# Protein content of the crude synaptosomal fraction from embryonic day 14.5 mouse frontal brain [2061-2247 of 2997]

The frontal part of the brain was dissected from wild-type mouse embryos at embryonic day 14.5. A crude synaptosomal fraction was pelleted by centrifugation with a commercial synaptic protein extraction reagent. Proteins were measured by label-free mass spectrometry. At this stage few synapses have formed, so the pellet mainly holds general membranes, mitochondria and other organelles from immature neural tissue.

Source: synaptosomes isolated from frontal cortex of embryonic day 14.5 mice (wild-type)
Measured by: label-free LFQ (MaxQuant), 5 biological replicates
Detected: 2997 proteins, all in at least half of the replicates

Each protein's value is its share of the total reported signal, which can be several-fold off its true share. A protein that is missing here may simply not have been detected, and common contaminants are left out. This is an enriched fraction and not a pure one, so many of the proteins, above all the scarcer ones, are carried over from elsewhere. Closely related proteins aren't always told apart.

Hnrnpc – Heterogeneous nuclear ribonucleoproteins C1/C2 [51 ppm]
Ero1a – ERO1-like protein alpha [51 ppm]
Ube4a – Ubiquitin conjugation factor E4 A [51 ppm]
Mcts1/Mcts2 – Malignant T-cell-amplified sequence 1 [51 ppm, detected in 4 of 5]
Lrp8 – Low-density lipoprotein receptor-related protein 8 [51 ppm]
Itgav – Integrin alpha-V [51 ppm]
Dnajc10 – DnaJ homolog subfamily C member 10 [51 ppm]
Nt5dc3 – 5'-nucleotidase domain-containing protein 3 [51 ppm]
Stx4 – Syntaxin-4 [51 ppm]
Rraga/Rragb – Ras-related GTP-binding protein A [51 ppm]
Cnot9 – CCR4-NOT transcription complex subunit 9 [51 ppm]
Irgq – Immunity-related GTPase family Q protein [51 ppm]
Gcdh – Glutaryl-CoA dehydrogenase, mitochondrial [51 ppm, detected in 4 of 5]
Cdk4 – Cyclin-dependent kinase 4 [51 ppm, detected in 4 of 5]
Pum1 – Pumilio homolog 1 [51 ppm]
Dsp – Desmoplakin [51 ppm, detected in 4 of 5]
Picalm – Phosphatidylinositol-binding clathrin assembly protein [51 ppm]
Nutf2 – Nuclear transport factor 2 [51 ppm, detected in 4 of 5]
Ctps2 – CTP synthase 2 [51 ppm]
Grn – Progranulin [50 ppm]
Mrpl53 – Large ribosomal subunit protein mL53 [50 ppm, detected in 4 of 5]
Atp2b2 – Plasma membrane calcium-transporting ATPase 2 [50 ppm]
Atcay – Caytaxin [50 ppm]
Elac2 – Zinc phosphodiesterase ELAC protein 2 [50 ppm]
Ccny – Cyclin-Y [50 ppm]
Mios – GATOR2 complex protein MIOS [50 ppm, detected in 4 of 5]
Glul – Glutamine synthetase [50 ppm]
Itm2c – Integral membrane protein 2C [50 ppm, detected in 3 of 5]
Cdh11 – Cadherin-11 [50 ppm]
Larp7 – La-related protein 7 [50 ppm]
Tbca – Tubulin-specific chaperone A [50 ppm]
Mfn2 – Mitofusin-2 [50 ppm]
Nrp2 – Neuropilin-2 [50 ppm]
Gramd4 – GRAM domain-containing protein 4 [50 ppm]
Sez6l2 – Seizure 6-like protein 2 [49 ppm]
Rwdd1 – RWD domain-containing protein 1 [49 ppm, detected in 4 of 5]
Rras2 – Ras-related protein R-Ras2 [49 ppm]
Nampt – Nicotinamide phosphoribosyltransferase [49 ppm]
Isca1 – Iron-sulfur cluster assembly 1 homolog, mitochondrial [49 ppm, detected in 4 of 5]
Rab9a – Ras-related protein Rab-9A [49 ppm]
Sms – Spermine synthase [49 ppm]
Dnajb6 – DnaJ homolog subfamily B member 6 [49 ppm, detected in 3 of 5]
Psmg1 – Proteasome assembly chaperone 1 [49 ppm]
Hectd1 – E3 ubiquitin-protein ligase HECTD1 [49 ppm, detected in 4 of 5]
Armc6 – Armadillo repeat-containing protein 6 [49 ppm]
Tollip – Toll-interacting protein [49 ppm]
Sorbs1 – Sorbin and SH3 domain-containing protein 1 [49 ppm]
Mtcl2 – Microtubule cross-linking factor 2 [49 ppm]
Mrps34 – Small ribosomal subunit protein mS34 [49 ppm]
Crabp1 – Cellular retinoic acid-binding protein 1 [49 ppm]
Dhodh – Dihydroorotate dehydrogenase (quinone), mitochondrial [49 ppm]
Pcdh19 – Protocadherin-19 [49 ppm]
Mrpl13 – Large ribosomal subunit protein uL13m [49 ppm]
Tubgcp6 – Gamma-tubulin complex component 6 [49 ppm]
Rpap3 – RNA polymerase II-associated protein 3 [48 ppm]
Tpr – Nucleoprotein TPR [48 ppm]
Iscu – Iron-sulfur cluster assembly enzyme ISCU [48 ppm, detected in 4 of 5]
Mrpl14 – Large ribosomal subunit protein uL14m [48 ppm]
Abhd12 – Lysophosphatidylserine lipase ABHD12 [48 ppm]
Ahsg – Alpha-2-HS-glycoprotein [48 ppm]
Fto – Alpha-ketoglutarate-dependent dioxygenase FTO [48 ppm]
Nucb1 – Nucleobindin-1 [48 ppm]
Srpra – Signal recognition particle receptor subunit alpha [48 ppm]
Gfm1 – Elongation factor G, mitochondrial [48 ppm, detected in 4 of 5]
Eif2b4 – Translation initiation factor eIF2B subunit delta [48 ppm]
Ppp1r12a – Protein phosphatase 1 regulatory subunit 12A [47 ppm]
Aldh1l1 – Cytosolic 10-formyltetrahydrofolate dehydrogenase [47 ppm]
Tjp1 – Tight junction protein 1 [47 ppm]
Mvd – Diphosphomevalonate decarboxylase [47 ppm]
Dtd2 – D-aminoacyl-tRNA deacylase 2 [47 ppm]
Prkce – Protein kinase C epsilon type [47 ppm]
Nsun2 – RNA cytosine C(5)-methyltransferase NSUN2 [47 ppm]
Ccz1 – Vacuolar fusion protein CCZ1 homolog [47 ppm]
Celf4 – CUGBP Elav-like family member 4 [47 ppm]
Cttnbp2 – Cortactin-binding protein 2 [47 ppm]
Clip3 – CAP-Gly domain-containing linker protein 3 [47 ppm]
Rida – 2-iminobutanoate/2-iminopropanoate deaminase [47 ppm]
Apoh – Beta-2-glycoprotein 1 [47 ppm]
Snap91 – Clathrin coat assembly protein AP180 [47 ppm]
Camsap3 – Calmodulin-regulated spectrin-associated protein 3 [47 ppm]
Zc3h4 – Zinc finger CCCH domain-containing protein 4 [47 ppm]
Hip1r – Huntingtin-interacting protein 1-related protein [47 ppm]
Ptpra – Receptor-type tyrosine-protein phosphatase alpha [47 ppm]
Cacna2d2 – Voltage-dependent calcium channel subunit alpha-2/delta-2 [47 ppm]
Pgm3 – Phosphoacetylglucosamine mutase [47 ppm]
Csnk2a2 – Casein kinase II subunit alpha' [47 ppm]
Kif11 – Kinesin-like protein KIF11 [47 ppm]
Synj2bp – Synaptojanin-2-binding protein [46 ppm, detected in 4 of 5]
Epb41l5 – Band 4.1-like protein 5 [46 ppm]
Asrgl1 – Isoaspartyl peptidase/L-asparaginase [46 ppm]
Plpbp – Pyridoxal phosphate homeostasis protein [46 ppm, detected in 4 of 5]
Asah1 – Acid ceramidase [46 ppm]
Apeh – Acylamino-acid-releasing enzyme [46 ppm]
Cdh4 – Cadherin-4 [46 ppm]
Camk2a – Calcium/calmodulin-dependent protein kinase type II subunit alpha [46 ppm]
Ugp2 – UTP--glucose-1-phosphate uridylyltransferase [46 ppm]
Dcun1d3 – DCN1-like protein 3 [46 ppm]
Fibp – Acidic fibroblast growth factor intracellular-binding protein [45 ppm]
Alad – Delta-aminolevulinic acid dehydratase [45 ppm]
Elmo2 – Engulfment and cell motility protein 2 [45 ppm]
Cand2 – Cullin-associated NEDD8-dissociated protein 2 [45 ppm]
Robo1 – Roundabout homolog 1 [45 ppm]
Rtn4rl2 – Reticulon-4 receptor-like 2 [45 ppm]
Ppat – Amidophosphoribosyltransferase [45 ppm]
Tmem132a – Transmembrane protein 132A [45 ppm]
Apip – Methylthioribulose-1-phosphate dehydratase [45 ppm]
Apob – Apolipoprotein B-100 [45 ppm]
Dlg4 – Disks large homolog 4 [45 ppm]
Cdc23 – Cell division cycle protein 23 homolog [45 ppm]
Csnk1a1 – Casein kinase I isoform alpha [45 ppm]
Tsc2 – Tuberin [45 ppm, detected in 4 of 5]
Ist1 – IST1 homolog [45 ppm, detected in 4 of 5]
Prom1 – Prominin-1 [45 ppm]
Uba5 – Ubiquitin-like modifier-activating enzyme 5 [45 ppm]
Supv3l1 – ATP-dependent RNA helicase SUPV3L1, mitochondrial [45 ppm]
Birc6 – Dual E2 ubiquitin-conjugating enzyme/E3 ubiquitin-protein ligase BIRC6 [45 ppm]
Ndrg1 – Protein NDRG1 [45 ppm]
Trim67 – Tripartite motif-containing protein 67 [45 ppm]
Ubtd2 – Ubiquitin domain-containing protein 2 [45 ppm, detected in 4 of 5]
Cul2 – Cullin-2 [45 ppm]
Ensa – Alpha-endosulfine [45 ppm, detected in 3 of 5]
Vcam1 – Vascular cell adhesion protein 1 [44 ppm]
Add3 – Gamma-adducin [44 ppm]
Prepl – Prolyl endopeptidase-like [44 ppm]
Tle3 – Transducin-like enhancer protein 3 [44 ppm, detected in 3 of 5]
Prkci – Protein kinase C iota type [44 ppm, detected in 3 of 5]
Rabgap1 – Rab GTPase-activating protein 1 [44 ppm]
Pals2 – Protein PALS2 [44 ppm]
Phyhipl – Phytanoyl-CoA hydroxylase-interacting protein-like [44 ppm]
Cbarp – Voltage-dependent calcium channel beta subunit-associated regulatory protein [44 ppm]
Dnph1 – 5-hydroxymethyl-dUMP N-hydrolase [44 ppm, detected in 3 of 5]
Nfs1 – Cysteine desulfurase [44 ppm, detected in 4 of 5]
Ighg3 – Ig gamma-3 chain C region [44 ppm, detected in 4 of 5]
Rptor – Regulatory-associated protein of mTOR [44 ppm]
Ahcyl1 – S-adenosylhomocysteine hydrolase-like protein 1 [44 ppm, detected in 4 of 5]
Mrpl33 – Large ribosomal subunit protein bL33m [44 ppm, detected in 4 of 5]
Pold2 – DNA polymerase delta subunit 2 [44 ppm]
Hspbp1 – Hsp70-binding protein 1 [44 ppm]
Hmga2 – High mobility group protein HMGI-C [44 ppm]
Prkca – Protein kinase C alpha type [44 ppm, detected in 4 of 5]
Gtf2b – Transcription initiation factor IIB [44 ppm]
Tnpo2 – Transportin-2 [44 ppm]
Trio – Triple functional domain protein [43 ppm, detected in 4 of 5]
Brsk2 – Serine/threonine-protein kinase BRSK2 [43 ppm]
Amfr – E3 ubiquitin-protein ligase AMFR [43 ppm]
Apbb1 – Amyloid beta precursor protein binding family B member 1 [43 ppm]
Tenm2 – Teneurin-2 [43 ppm]
Gstm1 – Glutathione S-transferase Mu 1 [43 ppm]
Mia2 – Melanoma inhibitory activity protein 2 [43 ppm]
Retreg3 – Reticulophagy regulator 3 [43 ppm, detected in 3 of 5]
Pde12 – 2',5'-phosphodiesterase 12 [43 ppm]
Tarbp2 – RISC-loading complex subunit TARBP2 [43 ppm]
Gsto1 – Glutathione S-transferase omega-1 [43 ppm]
Sestd1 – SEC14 domain and spectrin repeat-containing protein 1 [43 ppm]
Ccdc50 – Coiled-coil domain-containing protein 50 [43 ppm]
Efl1 – Elongation factor-like GTPase 1 [43 ppm]
Rp2 – Protein XRP2 [43 ppm, detected in 4 of 5]
Bcap31 – B-cell receptor-associated protein 31 [43 ppm]
Rab33b – Ras-related protein Rab-33B [43 ppm, detected in 4 of 5]
Grhpr – Glyoxylate reductase/hydroxypyruvate reductase [43 ppm]
Atp13a1 – Endoplasmic reticulum transmembrane helix translocase [43 ppm]
Lrrc8a – Volume-regulated anion channel subunit LRRC8A [43 ppm]
Raph1 – Ras association (RalGDS/AF-6) and pleckstrin homology domains 1 [43 ppm, detected in 4 of 5]
Sh3gl2 – Endophilin-A1 [43 ppm]
Camsap1 – Calmodulin-regulated spectrin-associated protein 1 [43 ppm]
Sema7a – Semaphorin-7A [43 ppm, detected in 4 of 5]
Ralgapb – Ral GTPase-activating protein subunit beta [43 ppm]
Kng1 – Kininogen-1 [43 ppm]
Nck2 – Cytoplasmic protein NCK2 [43 ppm]
Mtpap – Poly(A) RNA polymerase, mitochondrial [43 ppm]
Nckap1 – Nck-associated protein 1 [43 ppm]
Amer2 – APC membrane recruitment protein 2 [43 ppm]
Mrpl44 – Large ribosomal subunit protein mL44 [43 ppm]
Sfxn5 – Sideroflexin-5 [43 ppm]
Trir – Telomerase RNA component interacting RNase [42 ppm]
Ufd1 – Ubiquitin recognition factor in ER-associated degradation protein 1 [42 ppm, detected in 4 of 5]
Supt5h – Transcription elongation factor SPT5 [42 ppm]
Ank2 – Ankyrin-2 [42 ppm]
Tmem9 – Proton-transporting V-type ATPase complex assembly regulator TMEM9 [42 ppm]
Rbm42 – RNA-binding protein 42 [42 ppm, detected in 4 of 5]
Tcof1 – Treacle protein [42 ppm, detected in 4 of 5]
C2cd5 – C2 domain-containing protein 5 [42 ppm]
Tbc1d10b – TBC1 domain family member 10B [42 ppm]
Nt5c2 – Cytosolic purine 5'-nucleotidase [42 ppm]
Lmtk3 – Serine/threonine-protein kinase LMTK3 [42 ppm]
Snrnp70 – U1 small nuclear ribonucleoprotein 70 kDa [42 ppm]
Psap – Prosaposin [42 ppm, detected in 3 of 5]